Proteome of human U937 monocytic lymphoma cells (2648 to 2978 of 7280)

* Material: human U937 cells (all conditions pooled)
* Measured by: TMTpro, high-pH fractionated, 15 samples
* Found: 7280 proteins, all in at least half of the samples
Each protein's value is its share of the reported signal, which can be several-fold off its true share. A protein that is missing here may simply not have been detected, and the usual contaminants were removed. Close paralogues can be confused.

* Charged multivesicular body protein 7 (CHMP7)  100 ppm
* Renin receptor (ATP6AP2)  100 ppm
* Tetratricopeptide repeat protein 19, mitochondrial (TTC19)  100 ppm
* Bifunctional polynucleotide phosphatase/kinase (PNKP)  100 ppm
* Endophilin-B1 (SH3GLB1)  100 ppm
* Cytotoxic granule associated RNA binding protein TIA1 (TIA1)  100 ppm
* Trinucleotide repeat-containing gene 6B protein (TNRC6B)  100 ppm
* CCR4-NOT transcription complex subunit 2 (CNOT2)  100 ppm
* Immunity-related GTPase family Q protein (IRGQ)  100 ppm
* Protein transport protein Sec61 subunit alpha isoform 1 (SEC61A1)  100 ppm
* Destrin (DSTN)  100 ppm
* RUS family member 1 (RUSF1)  100 ppm
* MARCKS-related protein (MARCKSL1)  100 ppm
* Protein MIX23 (MIX23)  100 ppm
* Threonylcarbamoyladenosine tRNA methylthiotransferase (CDKAL1)  100 ppm
* Ras-related protein Ral-A (RALA)  100 ppm
* Flavin reductase (NADPH) (BLVRB)  100 ppm
* Centromere protein V (CENPV)  99 ppm
* Replication protein A 14 kDa subunit (RPA3)  99 ppm
* Torsin-4A (TOR4A)  99 ppm
* Breast cancer type 1 susceptibility protein (BRCA1)  99 ppm
* Hydroxymethylglutaryl-CoA lyase, mitochondrial (HMGCL)  99 ppm
* DCC-interacting protein 13-alpha (APPL1)  99 ppm
* HEAT repeat-containing protein 5B (HEATR5B)  99 ppm
* Ubiquitin-ribosomal protein eL40 fusion protein (UBA52)  99 ppm
* Armadillo repeat-containing protein 8 (ARMC8)  99 ppm
* Ras-related protein Rab-21 (RAB21)  99 ppm
* THO complex subunit 6 (THOC6)  99 ppm
* Cystathionine gamma-lyase (CTH)  99 ppm
* Eukaryotic translation initiation factor 6 (EIF6)  99 ppm
* Integrator complex subunit 12 (INTS12)  99 ppm
* Zinc finger and BTB domain-containing protein 21 (ZBTB21)  99 ppm
* ATP synthase peripheral stalk subunit b, mitochondrial (ATP5PB)  99 ppm
* RAB11-binding protein RELCH (RELCH)  99 ppm
* CD2 antigen cytoplasmic tail-binding protein 2 (CD2BP2)  99 ppm
* Centriolin (CNTRL)  99 ppm
* Vacuolar protein sorting-associated protein 51 homolog (VPS51)  99 ppm
* ATP-dependent RNA helicase DDX55 (DDX55)  98 ppm
* Mitochondrial thiamine pyrophosphate carrier (SLC25A19)  98 ppm
* RNA polymerase II subunit A C-terminal domain phosphatase (CTDP1)  98 ppm
* BRISC and BRCA1-A complex member 1 (BABAM1)  98 ppm
* Cyclic GMP-AMP synthase (CGAS)  98 ppm
* Diablo IAP-binding mitochondrial protein (DIABLO)  98 ppm
* Serine--tRNA ligase, mitochondrial (SARS2)  98 ppm
* UV excision repair protein RAD23 homolog A (RAD23A)  98 ppm
* 5'-deoxynucleotidase HDDC2 (HDDC2)  98 ppm
* Mannose-6-phosphate isomerase (MPI)  98 ppm
* A-kinase anchor protein 17A (AKAP17A)  98 ppm
* Sterile alpha motif domain-containing protein 1 (SAMD1)  98 ppm
* Aspartyl aminopeptidase (DNPEP)  98 ppm
* ATPase family AAA domain-containing protein 3B (ATAD3B)  98 ppm
* Antigen peptide transporter 2 (TAP2)  98 ppm
* 3'(2'),5'-bisphosphate nucleotidase 1 (BPNT1)  98 ppm
* PDZ and LIM domain protein 2 (PDLIM2)  98 ppm
* Golgi SNAP receptor complex member 1 (GOSR1)  98 ppm
* Alpha-centractin (ACTR1A)  97 ppm
* Interferon regulatory factor 5 (IRF5)  97 ppm
* RNA-binding protein 5 (RBM5)  97 ppm
* ATP synthase peripheral stalk subunit F6, mitochondrial (ATP5PF)  97 ppm
* Charged multivesicular body protein 2b (CHMP2B)  97 ppm
* Coiled-coil domain-containing protein 43 (CCDC43)  97 ppm
* 2-hydroxyacyl-CoA lyase 2 (ILVBL)  97 ppm
* WD repeat-containing protein 18 (WDR18)  97 ppm
* Charged multivesicular body protein 4a (CHMP4A)  97 ppm
* HAUS augmin-like complex subunit 5 (HAUS5)  97 ppm
* Protein DDI1 homolog 2 (DDI2)  97 ppm
* Poly [ADP-ribose] polymerase 2 (PARP2)  97 ppm
* Activating signal cointegrator 1 complex subunit 2 (ASCC2)  97 ppm
* Protein arginine methyltransferase NDUFAF7, mitochondrial (NDUFAF7)  97 ppm
* Zinc finger protein 280C (ZNF280C)  97 ppm
* Ubiquitin thioesterase otulin (OTULIN)  97 ppm
* HAUS augmin-like complex subunit 8 (HAUS8)  97 ppm
* Lethal(3)malignant brain tumor-like protein 3 (L3MBTL3)  97 ppm
* Non-structural maintenance of chromosomes element 3 homolog (NSMCE3)  97 ppm
* MAP kinase-activated protein kinase 2 (MAPKAPK2)  97 ppm
* Probable cysteine--tRNA ligase, mitochondrial (CARS2)  97 ppm
* CCR4-NOT transcription complex subunit 9 (CNOT9)  96 ppm
* MICOS complex subunit MIC26 (APOO)  96 ppm
* Zinc finger C3HC-type protein 1 (ZC3HC1)  96 ppm
* Calcium-regulated heat-stable protein 1 (CARHSP1)  96 ppm
* HMG box transcription factor BBX (BBX)  96 ppm
* Influenza virus NS1A-binding protein (IVNS1ABP)  96 ppm
* Conserved oligomeric Golgi complex subunit 7 (COG7)  96 ppm
* HIRA-interacting protein 3 (HIRIP3)  96 ppm
* Holocytochrome c-type synthase (HCCS)  96 ppm
* Protein Mis18-alpha (MIS18A)  96 ppm
* ERI1 exoribonuclease 3 (ERI3)  96 ppm
* Mitotic spindle assembly checkpoint protein MAD2A (MAD2L1)  96 ppm
* Asparaginyl-tRNA synthetase (NARS2)  96 ppm
* Vacuolar protein-sorting-associated protein 25 (VPS25)  96 ppm
* Sorting nexin-12 (SNX12)  96 ppm
* Cytoplasmic protein NCK2 (NCK2)  96 ppm
* Splicing factor 3B subunit 5 (SF3B5)  96 ppm
* ATP-dependent RNA helicase DHX33 (DHX33)  96 ppm
* Ankyrin repeat domain-containing protein 17 (ANKRD17)  96 ppm
* Ribosomal protein S6 kinase alpha-4 (RPS6KA4)  96 ppm
* Beta-arrestin-2 (ARRB2)  96 ppm
* Serpin B8 (SERPINB8)  96 ppm
* sn-1-specific diacylglycerol lipase ABHD11 (ABHD11)  96 ppm
* DNA-directed RNA polymerase I subunit RPA34 (POLR1G)  95 ppm
* Cytochrome c oxidase subunit 2 (MT-CO2)  95 ppm
* Trafficking protein particle complex subunit 12 (TRAPPC12)  95 ppm
* Protein phosphatase inhibitor 2 (PPP1R2)  95 ppm
* Gamma-adducin (ADD3)  95 ppm
* Nucleobindin-1 (NUCB1)  95 ppm
* Ras-related protein Rab-6A (RAB6A)  95 ppm
* Cytochrome b5 reductase 4 (CYB5R4)  95 ppm
* AT-rich interactive domain-containing protein 1B (ARID1B)  95 ppm
* Zinc finger protein 281 (ZNF281)  95 ppm
* ADP-ribosyl cyclase/cyclic ADP-ribose hydrolase 1 (CD38)  95 ppm
* Acyl-protein thioesterase 2 (LYPLA2)  95 ppm
* Syntaxin-7 (STX7)  95 ppm
* N(6)-adenosine-methyltransferase catalytic subunit METTL3 (METTL3)  95 ppm
* Glia maturation factor beta (GMFB)  95 ppm
* E3 ubiquitin-protein ligase UHRF2 (UHRF2)  95 ppm
* Serine/threonine-protein kinase D2 (PRKD2)  95 ppm
* tRNA-dihydrouridine(16/17) synthase [NAD(P)(+)]-like (DUS1L)  94 ppm
* RING finger protein 214 (RNF214)  94 ppm
* Phosphatidylinositol 3-kinase catalytic subunit type 3 (PIK3C3)  94 ppm
* NADH dehydrogenase [ubiquinone] iron-sulfur protein 8, mitochondrial (NDUFS8)  94 ppm
* BolA-like protein 2 (BOLA2)  94 ppm
* Histidine--tRNA ligase, mitochondrial (HARS2)  94 ppm
* Acidic fibroblast growth factor intracellular-binding protein (FIBP)  94 ppm
* 2-hydroxyacyl-CoA lyase 1 (HACL1)  94 ppm
* FAS-associated factor 2 (FAF2)  94 ppm
* Nuclear receptor subfamily 2 group C member 2 (NR2C2)  94 ppm
* Rho guanine nucleotide exchange factor 7 (ARHGEF7)  94 ppm
* Allograft inflammatory factor 1 (AIF1)  94 ppm
* General transcription factor IIE subunit 1 (GTF2E1)  94 ppm
* Nucleolus and neural progenitor protein (NEPRO)  94 ppm
* Poly(A) polymerase gamma (PAPOLG)  94 ppm
* Signal transducing adapter molecule 1 (STAM)  94 ppm
* Small COPII coat GTPase SAR1A (SAR1A)  94 ppm
* Peroxisomal biogenesis factor 19 (PEX19)  94 ppm
* Protein LSM14 homolog B (LSM14B)  94 ppm
* Lysosomal protective protein (CTSA)  94 ppm
* Ubiquitin recognition factor in ER-associated degradation protein 1 (UFD1)  94 ppm
* Cell death regulator Aven (AVEN)  93 ppm
* C-type mannose receptor 2 (MRC2)  93 ppm
* G2/mitotic-specific cyclin-B1 (CCNB1)  93 ppm
* CUGBP Elav-like family member 1 (CELF1)  93 ppm
* Kinetochore protein Spc25 (SPC25)  93 ppm
* Transcription factor Sp1 (SP1)  93 ppm
* Kinesin-like protein KIF13B (KIF13B)  93 ppm
* Damage-control phosphatase ARMT1 (ARMT1)  93 ppm
* Spindlin-1 (SPIN1)  93 ppm
* Zinc finger MYM-type protein 2 (ZMYM2)  93 ppm
* Transmembrane 9 superfamily member 4 (TM9SF4)  93 ppm
* Protein OS-9 (OS9)  93 ppm
* Leukocyte surface antigen CD47 (CD47)  93 ppm
* Caspase-4 (CASP4)  93 ppm
* Friend leukemia integration 1 transcription factor (FLI1)  93 ppm
* Nucleus accumbens-associated protein 1 (NACC1)  93 ppm
* Kinase D-interacting substrate of 220 kDa (KIDINS220)  93 ppm
* 3-hydroxyisobutyrate dehydrogenase, mitochondrial (HIBADH)  93 ppm
* Nuclear speckle splicing regulatory protein 1 (NSRP1)  93 ppm
* Gametocyte-specific factor 1 (GTSF1)  93 ppm
* Large ribosomal subunit protein mL49 (MRPL49)  93 ppm
* NADPH:adrenodoxin oxidoreductase, mitochondrial (FDXR)  92 ppm
* Trans-Golgi network integral membrane protein 2 (TGOLN2)  92 ppm
* Syntaxin-18 (STX18)  92 ppm
* Something about silencing protein 10 (UTP3)  92 ppm
* Docking protein 1 (DOK1)  92 ppm
* Protein NipSnap homolog 3A (NIPSNAP3A)  92 ppm
* Cathepsin S (CTSS)  92 ppm
* Prostaglandin reductase 3 (PTGR3)  92 ppm
* LanC-like protein 2 (LANCL2)  92 ppm
* STE20/SPS1-related proline-alanine-rich protein kinase (STK39)  92 ppm
* Serine/threonine-protein kinase TBK1 (TBK1)  92 ppm
* Gamma-parvin (PARVG)  92 ppm
* Ganglioside GM2 activator (GM2A)  92 ppm
* U6 snRNA-associated Sm-like protein LSm6 (LSM6)  92 ppm
* tRNA (34-2'-O)-methyltransferase regulator WDR6 (WDR6)  92 ppm
* Serine/threonine-protein kinase ATR (ATR)  92 ppm
* Methionine aminopeptidase 1 (METAP1)  92 ppm
* E3 ubiquitin-protein ligase RNF113A (RNF113A)  92 ppm
* Cystatin-B (CSTB)  92 ppm
* Eukaryotic translation elongation factor 1 epsilon-1 (EEF1E1)  92 ppm
* Calcineurin B homologous protein 3 (TESC)  91 ppm
* Protein Dr1 (DR1)  91 ppm
* ADP-ribose glycohydrolase MACROD1 (MACROD1)  91 ppm
* 60S ribosome subunit biogenesis protein NIP7 homolog (NIP7)  91 ppm
* U2 small nuclear ribonucleoprotein B'' (SNRPB2)  91 ppm
* Serine dehydratase-like (SDSL)  91 ppm
* N-acetyltaurine hydrolase (PTER)  91 ppm
* Vesicle transport protein SEC20 (BNIP1)  91 ppm
* SRSF protein kinase 2 (SRPK2)  91 ppm
* Vacuolar protein sorting-associated protein 16 homolog (VPS16)  91 ppm
* Beta-galactosidase (GLB1)  91 ppm
* DNA-directed RNA polymerases I, II, and III subunit RPABC1 (POLR2E)  91 ppm
* Stromal membrane-associated protein 2 (SMAP2)  91 ppm
* Geranylgeranyl transferase type-2 subunit beta (RABGGTB)  91 ppm
* NPC intracellular cholesterol transporter 1 (NPC1)  91 ppm
* Geminin (GMNN)  91 ppm
* Large ribosomal subunit protein uL24 (RPL26)  91 ppm
* Stromal membrane-associated protein 1 (SMAP1)  91 ppm
* Arginine/serine-rich protein PNISR (PNISR)  91 ppm
* Dynactin subunit 4 (DCTN4)  91 ppm
* Histone acetyltransferase KAT7 (KAT7)  91 ppm
* Quinone oxidoreductase (CRYZ)  91 ppm
* BRCA2-interacting transcriptional repressor EMSY (EMSY)  91 ppm
* Heat shock factor-binding protein 1 (HSBP1)  91 ppm
* Rho GTPase-activating protein 9 (ARHGAP9)  91 ppm
* Protein diaphanous homolog 3 (DIAPH3)  91 ppm
* Electrogenic aspartate/glutamate antiporter SLC25A12, mitochondrial (SLC25A12)  91 ppm
* tRNA (guanine(26)-N(2))-dimethyltransferase (TRMT1)  91 ppm
* Epoxide hydrolase 1 (EPHX1)  91 ppm
* Heme-binding protein 2 (HEBP2)  91 ppm
* Actin-related protein 2/3 complex subunit 1A (ARPC1A)  90 ppm
* DNA-directed RNA polymerase I subunit RPA43 (POLR1F)  90 ppm
* Partner of Y14 and mago (PYM1)  90 ppm
* Stromal interaction molecule 1 (STIM1)  90 ppm
* Ubiquitin carboxyl-terminal hydrolase 42 (USP42)  90 ppm
* Bromodomain-containing protein 7 (BRD7)  90 ppm
* Protein NPAT (NPAT)  90 ppm
* Protein TASOR 2 (TASOR2)  90 ppm
* Calpain-2 catalytic subunit (CAPN2)  90 ppm
* Inositol 1,4,5-trisphosphate-gated calcium channel ITPR3 (ITPR3)  90 ppm
* Conserved oligomeric Golgi complex subunit 4 (COG4)  90 ppm
* F-box only protein 7 (FBXO7)  90 ppm
* Kinetochore protein Spc24 (SPC24)  90 ppm
* Dual specificity protein phosphatase 3 (DUSP3)  90 ppm
* Transcription factor BTF3 homolog 4 (BTF3L4)  90 ppm
* Eukaryotic elongation factor 2 kinase (EEF2K)  90 ppm
* Integrator complex subunit 14 (INTS14)  90 ppm
* Chaperone Ric-8A (RIC8A)  90 ppm
* Neutrophil cytosol factor 1 (NCF1)  90 ppm
* Transcription and mRNA export factor ENY2 (ENY2)  89 ppm
* Protein CMSS1 (CMSS1)  89 ppm
* 2-iminobutanoate/2-iminopropanoate deaminase (RIDA)  89 ppm
* Probable cytosolic iron-sulfur protein assembly protein CIAO1 (CIAO1)  89 ppm
* Leupaxin (LPXN)  89 ppm
* Synergin gamma (SYNRG)  89 ppm
* Phosphoribosyl pyrophosphate synthase-associated protein 1 (PRPSAP1)  89 ppm
* Mevalonate kinase (MVK)  89 ppm
* WD repeat-containing protein 74 (WDR74)  89 ppm
* Chromobox protein homolog 1 (CBX1)  89 ppm
* Alpha- and gamma-adaptin-binding protein p34 (AAGAB)  89 ppm
* Sorting nexin-3 (SNX3)  89 ppm
* General transcription factor 3C polypeptide 2 (GTF3C2)  89 ppm
* DNA polymerase epsilon subunit 3 (POLE3)  89 ppm
* Chromatin target of PRMT1 protein (CHTOP)  89 ppm
* WASH complex subunit 5 (WASHC5)  89 ppm
* c-Myc-binding protein (MYCBP)  89 ppm
* E3 ubiquitin-protein ligase RNF123 (RNF123)  89 ppm
* Dynein light chain 1, cytoplasmic (DYNLL1)  89 ppm
* Syntaxin-binding protein 3 (STXBP3)  89 ppm
* Charged multivesicular body protein 3 (CHMP3)  88 ppm
* Aspartyl/asparaginyl beta-hydroxylase (ASPH)  88 ppm
* Pre-mRNA-splicing factor 38A (PRPF38A)  88 ppm
* Chromobox protein homolog 8 (CBX8)  88 ppm
* Dynactin subunit 3 (DCTN3)  88 ppm
* Mediator of RNA polymerase II transcription subunit 17 (MED17)  88 ppm
* Mitofusin-2 (MFN2)  88 ppm
* Cyclin-dependent kinase 4 inhibitor C (CDKN2C)  88 ppm
* Uncharacterized protein C11orf98 (C11orf98)  88 ppm
* Polypeptide N-acetylgalactosaminyltransferase 1 (GALNT1)  88 ppm
* High mobility group protein 20A (HMG20A)  88 ppm
* Transcription initiation factor TFIID subunit 5 (TAF5)  88 ppm
* Ribosome biogenesis protein NSA2 homolog (NSA2)  88 ppm
* PIH1 domain-containing protein 1 (PIH1D1)  88 ppm
* EH domain-binding protein 1-like protein 1 (EHBP1L1)  88 ppm
* Tyrosyl-DNA phosphodiesterase 2 (TDP2)  88 ppm
* V-type proton ATPase subunit D (ATP6V1D)  88 ppm
* Hippocalcin-like protein 1 (HPCAL1)  88 ppm
* ADP-ribosylation factor-binding protein GGA2 (GGA2)  88 ppm
* Mitogen-activated protein kinase 1 (MAPK1)  88 ppm
* Large ribosomal subunit protein bL12m (MRPL12)  88 ppm
* Phosphatidylinositol-3-phosphate phosphatase MTMR1 (MTMR1)  88 ppm
* ATP-binding cassette sub-family D member 1 (ABCD1)  88 ppm
* Transducin-like enhancer protein 3 (TLE3)  88 ppm
* Zinc finger protein 330 (ZNF330)  88 ppm
* BRO1 domain-containing protein BROX (BROX)  88 ppm
* Splicing factor 3B subunit 6 (SF3B6)  88 ppm
* Coatomer subunit zeta-1 (COPZ1)  88 ppm
* Ubiquitin-like protein 4A (UBL4A)  88 ppm
* tRNA N(3)-cytidine methyltransferase METTL2B (METTL2B)  88 ppm
* Coiled-coil-helix-coiled-coil-helix domain-containing protein 2 (CHCHD2)  87 ppm
* FK506-binding protein 15 (FKBP15)  87 ppm
* TOX high mobility group box family member 4 (TOX4)  87 ppm
* Ubiquitin-fold modifier-conjugating enzyme 1 (UFC1)  87 ppm
* RNA-binding protein FXR2 (FXR2)  87 ppm
* Xyloside xylosyltransferase 1 (XXYLT1)  87 ppm
* TRAF2 and NCK-interacting protein kinase (TNIK)  87 ppm
* Sphingosine-1-phosphate lyase 1 (SGPL1)  87 ppm
* Polycomb protein SUZ12 (SUZ12)  87 ppm
* BUB3-interacting and GLEBS motif-containing protein ZNF207 (ZNF207)  87 ppm
* Regulation of nuclear pre-mRNA domain-containing protein 1B (RPRD1B)  87 ppm
* WD repeat-containing protein 46 (WDR46)  87 ppm
* Mitogen-activated protein kinase 4 (MAPK4)  87 ppm
* Glutathione S-transferase LANCL1 (LANCL1)  87 ppm
* Histone-binding protein RBBP4 (RBBP4)  87 ppm
* Probable E3 ubiquitin-protein ligase IRF2BPL (IRF2BPL)  87 ppm
* Protein arginine N-methyltransferase 3 (PRMT3)  87 ppm
* dCTP pyrophosphatase 1 (DCTPP1)  87 ppm
* Calcium uptake protein 1, mitochondrial (MICU1)  87 ppm
* NADH dehydrogenase [ubiquinone] 1 alpha subcomplex subunit 2 (NDUFA2)  87 ppm
* U6 snRNA-associated Sm-like protein LSm2 (LSM2)  87 ppm
* Sodium-coupled neutral amino acid symporter 1 (SLC38A1)  87 ppm
* AF4/FMR2 family member 4 (AFF4)  87 ppm
* U3 small nucleolar ribonucleoprotein protein IMP4 (IMP4)  87 ppm
* Histone H3-7 (H3-7)  87 ppm
* Nuclear receptor-binding protein (NRBP1)  87 ppm
* Conserved oligomeric Golgi complex subunit 5 (COG5)  87 ppm
* Acylglycerol kinase, mitochondrial (AGK)  87 ppm
* G patch domain-containing protein 11 (GPATCH11)  86 ppm
* Breakpoint cluster region protein (BCR)  86 ppm
* COMM domain-containing protein 4 (COMMD4)  86 ppm
* Spindle and kinetochore-associated protein 3 (SKA3)  86 ppm
* Small ribosomal subunit protein uS2m (MRPS2)  86 ppm
* Cell division cycle-associated 7-like protein (CDCA7L)  86 ppm
* Steroid receptor RNA activator 1 (SRA1)  86 ppm
* Nascent polypeptide-associated complex subunit alpha (NACA)  86 ppm
* NADH dehydrogenase [ubiquinone] iron-sulfur protein 6, mitochondrial (NDUFS6)  86 ppm
* Ubiquitin carboxyl-terminal hydrolase 22 (USP22)  86 ppm
* Protein transport protein Sec24B (SEC24B)  86 ppm
* Exosome complex component RRP42 (EXOSC7)  86 ppm
* AT-rich interactive domain-containing protein 4B (ARID4B)  86 ppm
* Cytochrome c oxidase subunit 7C, mitochondrial (COX7C)  86 ppm
* E3 ubiquitin-protein ligase RNF181 (RNF181)  86 ppm
* Tyrosine-protein kinase Fes/Fps (FES)  86 ppm
* GMP reductase 2 (GMPR2)  86 ppm
* Lysosome membrane protein 2 (SCARB2)  86 ppm
* Cyclin-T1 (CCNT1)  86 ppm
* Junctional adhesion molecule A (F11R)  86 ppm
* Interferon-inducible double-stranded RNA-dependent protein kinase activator A (PRKRA)  86 ppm
* Glucose 1,6-bisphosphate synthase (PGM2L1)  86 ppm
* Protein HGH1 homolog (HGH1)  86 ppm
* NADH dehydrogenase [ubiquinone] 1 alpha subcomplex subunit 5 (NDUFA5)  86 ppm
* Ran-binding protein 6 (RANBP6)  86 ppm
* DnaJ homolog subfamily C member 10 (DNAJC10)  85 ppm